== Sorting nexin-13 (Snx13), Mus musculus ==

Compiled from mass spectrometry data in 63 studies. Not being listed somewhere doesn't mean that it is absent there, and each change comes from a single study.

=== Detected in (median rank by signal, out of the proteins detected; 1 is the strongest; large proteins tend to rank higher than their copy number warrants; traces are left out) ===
- colon epithelium (Mus musculus with Citrobacter rodentium)  rank 2300 of 6300 (1 study)
- cortex  rank 2600 of 6700 (1 study)
- colon epithelial cells  rank 2900 of 7300 (2 studies, 2300 to 3500)
- liver sinusoidal endothelial cells  rank 2800 of 6500 (1 study)
- small intestine  rank 3200 of 6900 (1 study)
- liver endothelial cells  rank 2600 of 4100 (1 study)
- glomeruli  rank 4000 of 9700 (1 study)
- cortical neurons  rank 3800 of 8600 (1 study)
- CD8+ T cells  rank 3700 of 7700 (1 study)
- hippocampus  rank 3600 of 7000 (8 studies, middle half 3300 to 4500)
- bone marrow-derived macrophages  rank 3800 of 7800 (3 studies, 2500 to 5600)
- cerebral cortex  rank 3700 of 7200 (3 studies, 2600 to 3700)
- brain  rank 3900 of 7600 (5 studies, 3500 to 5000)
- MH22a cells  rank 3600 of 6300 (1 study)
- kidney  rank 3500 of 5900 (5 studies, 3500 to 5100)
- prefrontal cortex  rank 3800 of 6300 (2 studies, 3800 to 3900)
- splenic red pulp macrophages  rank 3900 of 6400 (1 study)
- testis  rank 4800 of 9600 (2 studies, 4100 to 5500)
- striatum  rank 4600 of 8300 (2 studies, 3900 to 5300)
- cerebellum  rank 3900 of 6000 (1 study)
- hippocampal neurons  rank 4700 of 8000 (1 study)
- round spermatids  rank 4400 of 7000 (1 study)
- hypothalamus  rank 4400 of 6700 (2 studies, 4200 to 4700)
- thalamus  rank 5100 of 8800 (1 study)
- adipose tissue  rank 4500 of 6500 (1 study)
- kidney tubules  rank 4500 of 6600 (1 study)
- microglia  rank 4700 of 7000 (3 studies, 4000 to 4900)
- lung  rank 5000 of 7400 (4 studies, 3800 to 5200)
- primary neurons  rank 5600 of 9200 (1 study)
- retina  rank 5000 of 7300 (1 study)
- intestinal epithelial cells  rank 5100 of 7300 (1 study)
- pancreatic islets  rank 5700 of 8500 (2 studies, 5500 to 5900)
- embryonic fibroblasts  rank 5800 of 8800 (3 studies, 3900 to 6100)

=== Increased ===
- 4 weeks vs 1 week of age, in brain of C57BL/6J mice: 1.5-fold (n=9)
- ischemia-reperfusion injury vs sham, both on control diet, in kidney of male mice: 1.6-fold (n=3)
- zygotene vs leptotene spermatocytes, in sorted male germ cells from mouse testis: 9.5-fold (n=3)

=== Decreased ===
- Ndufs4 knockout vs non-targeting control, in allograft tumors of mouse melanoma cells grown in C57BL/6 mice: 1.6-fold (n=4)
- high-fat diet vs control diet, in visceral white adipose tissue of adult male C57BL/6 mice: 10-fold (n=6)
- high-fat diet in low responders vs control diet, in visceral white adipose tissue of adult male C57BL/6 mice: 17-fold (n=6)

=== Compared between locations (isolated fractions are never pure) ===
- kidney vs brain, in Mus musculus: 1.3-fold lower (n=2)
- liver vs brain, in Mus musculus: 1.5-fold lower (n=2)

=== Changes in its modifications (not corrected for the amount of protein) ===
- S603 phosphorylation (Q6PHS6): long-acting glucagon analogue vs vehicle, chow diet, in liver of mice: 2.9-fold higher (n=4)
- S603 phosphorylation (Q6PHS6): long-acting glucagon analogue vs vehicle, wild type on high-fat diet, in liver of mice: 2.9-fold higher (n=4)